Title: Mus musculus H2bc14 – Histone H2B type 1-M

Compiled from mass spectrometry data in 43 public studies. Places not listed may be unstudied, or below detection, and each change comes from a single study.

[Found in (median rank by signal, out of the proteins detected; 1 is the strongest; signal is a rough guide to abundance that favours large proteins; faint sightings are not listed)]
- lung adenocarcinoma cells	no. 1 of 5500 (1 study)
- Y1 cells	no. 1 of 3400 (1 study)
- lung endothelial cells	no. 1 of 900 (1 study)
- skeletal muscle endothelial cells	no. 1 of 810 (1 study)
- anterior presomitic mesoderm	no. 4 of 7800 (1 study)
- pancreatic cancer cells	no. 4 of 7100 (1 study)
- gastric epithelial cells	no. 4 of 4400 (1 study)
- somites	no. 6 of 7800 (1 study)
- heart endothelial cells	no. 2 of 820 (1 study)
- posterior presomitic mesoderm	no. 7 of 7800 (1 study)
- cortical thymic epithelial cells	no. 5 of 2900 (1 study)
- NIH-3T3 cells	no. 8 of 6800 (3 studies, 8 to 690)
- Th2 cells	no. 12 of 7200 (1 study)
- AML12 cells	no. 46 of 4100 (1 study)
- brainstem	no. 43 of 3300 (1 study)
- fibroblasts	no. 74 of 7900 (1 study)
- cortical GFP-negative cells	no. 75 of 4700 (1 study)
- Hoxb8-FL cells	no. 72 of 2600 (1 study)
- GT1-7 cells	no. 140 of 3700 (1 study)
- colon epithelium (Mus musculus with Citrobacter rodentium)	no. 220 of 6300 (1 study)
- kidney (Mus musculus with Mouse kidney parvovirus)	no. 320 of 2100 (1 study)
- induced regulatory T cells	no. 810 of 3800 (1 study)
- monocytic MDSCs	no. 800 of 1900 (1 study)
- spinal cord macrophages	no. 3900 of 8400 (1 study)

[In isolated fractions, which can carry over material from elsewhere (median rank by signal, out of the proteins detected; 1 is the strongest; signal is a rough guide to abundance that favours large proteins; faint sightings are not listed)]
- cultured cancer cell lines, extracellular vesicles	no. 6 of 1400 (1 study)
- pachytene/diplotene/diakinesis spermatocytes, chromatin	no. 9 of 2000 (1 study)
- leptotene/zygotene spermatocytes, chromatin	no. 12 of 1700 (1 study)
- MC3T3-E1 cells, matrix vesicles	no. 12 of 1600 (1 study)
- tail tendon, soluble fraction	no. 16 of 2600 (1 study)
- embryonic stem cells, nucleus	no. 21 of 3100 (1 study)
- SCLC cells, extracellular vesicles	no. 42 of 2300 (1 study)
- 4T1 cells, extracellular vesicles	no. 63 of 1100 (1 study)
- MC38 cells, culture medium	no. 93 of 1800 (1 study)
- feces, extracellular proteins (Mus musculus with microbial community)	no. 90 of 370 (1 study)
- heart left ventricle, soluble fraction	no. 290 of 3800 (1 study)
- dermal microvascular endothelial cells, extracellular vesicles	no. 310 of 3300 (1 study)
- embryonic stem cells, chromatin	no. 820 of 7900 (1 study)
- pluripotent stem cells, chromatin	no. 1200 of 5600 (1 study)
- striatum, synaptosomes	no. 2000 of 7800 (1 study)

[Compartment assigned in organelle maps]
- nucleus	liver
- nuclear chromatin	E14TG2a cells
- chromatin	E14TG2a cells

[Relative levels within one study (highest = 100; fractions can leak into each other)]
- kidney 100, liver 45, brain 23
- dorsal root ganglion 100, paw skin 4
- fractions of 4T1 cells: small extracellular vesicles 100, blebbisomes 33, 2800 g pellet 30, large extracellular vesicles 15, down to motile vesicles 2

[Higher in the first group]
- anti-CD40 (40 h) vs naive, in B cells purified from lymph nodes of adult C57BL/6 mice: 18x (n=3)
- anti-IgM + anti-CD40 (40 h) vs naive, in B cells purified from lymph nodes of adult C57BL/6 mice: 8.6x (n=3)
- HDAC1 knockout vs wild type, under classical Th2 polarisation, in in vitro polarised CD4+ T cells from spleen and lymph nodes of mice: 1.4x (n=4)

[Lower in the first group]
- LPS and IL-4 (24 h) vs naive, in CD19+ B cells sorted from lymph nodes of adult C57BL/6 mice: 6.3x (n=3)
- anti-CD40 + IL-4 (40 h) vs naive, in B cells purified from lymph nodes of adult C57BL/6 mice: 13x (n=3)
- anti-IgM + IL-4 (40 h) vs naive, in B cells purified from lymph nodes of adult C57BL/6 mice: 25x (n=3)
- CD3/CD28 activation for 48 h vs non-stimulated, empty vector, in primary CD4+ T cells from mice transduced with an empty vector: 1.6x (n=4)
- Rbm20 R636Q knock-in vs wild type, in NP-40 soluble fraction of left ventricles of 14-17 week old mice: 1.6x (n=6)
- day 21 vs day 7 of osteogenic differentiation, in matrix vesicles isolated from extracellular matrix of MC3T3-E1 mouse osteoblast cultures: 2.8x (n=3)
- pathogenic Th2 (TSLP + anti-GITR) vs classical Th2 polarisation, in HDAC1 knockout cells, in in vitro polarised CD4+ T cells from spleen and lymph nodes of mice: 1.3x (n=4)

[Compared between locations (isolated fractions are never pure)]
- MoVes vs small EVs, in extracellular vesicles from mouse 4T1 breast cancer cells: 41x lower (n=3)
- MoVes vs large EVs, in extracellular vesicles from mouse 4T1 breast cancer cells: 8x lower (n=3)
- kidney vs brain, in Mus musculus: 4.2x higher (n=2)
- liver vs brain, in Mus musculus: 1.9x higher (n=2)